Title: ATPase family AAA domain-containing protein 3 (atad-3), Caenorhabditis elegans

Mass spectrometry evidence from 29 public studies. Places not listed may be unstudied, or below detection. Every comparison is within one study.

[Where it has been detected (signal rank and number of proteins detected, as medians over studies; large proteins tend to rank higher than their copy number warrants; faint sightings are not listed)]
• gonad; rank 240 of 2500 (1 study)
• young adult; rank 470 of 3000 (4 studies, 180 to 610)
• intestine; rank 410 of 2100 (1 study)
• L4 larva; rank 550 of 3800 (2 studies, 540 to 560)
• whole animal; rank 620 of 4700 (4 studies, 300 to 1500)
• whole organism; rank 620 of 4100 (6 studies, 380 to 670)
• larva; rank 640 of 3300 (1 study)
• whole body; rank 810 of 5100 (7 studies, 500 to 940)
• germline; rank 390 of 720 (1 study)
• gravid adult; rank 940 of 3400 (1 study)
• adult worm; rank 850 of 2100 (1 study)
• dauer larva; rank 1300 of 3100 (1 study)

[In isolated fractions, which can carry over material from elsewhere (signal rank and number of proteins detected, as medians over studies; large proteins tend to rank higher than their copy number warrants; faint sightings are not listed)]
• whole animal, polysomes; rank 130 of 2900 (1 study)
• L4 larva, mitochondria; rank 570 of 5900 (1 study)
• whole animal, insoluble fraction; rank 550 of 3900 (1 study)

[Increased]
• L3 larvae (exiting dauer) vs dauer larvae [whole daf-2(e1370) mutant Caenorhabditis elegans larvae]: 4.6-fold (n=3)

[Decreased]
• adult day 10 vs adult day 1 [single whole adult Caenorhabditis elegans worms]: 1.7-fold (n=10)
• adult day 5 vs adult day 1 [single whole adult Caenorhabditis elegans worms]: 1.6-fold (n=11)
• day 6 vs day 0, wild type [insoluble protein aggregates from Caenorhabditis elegans]: 2.1-fold (n=3)
• added Sip1 vs no added chaperone [insoluble fraction of lysate from non-synchronized hsp-17 deletion Caenorhabditis elegans heated at 37 °C]: 2.2-fold (n=4)
• day 15 vs day 1 of adulthood, wild type [whole adult C. elegans worms]: 2.5-fold (n=4)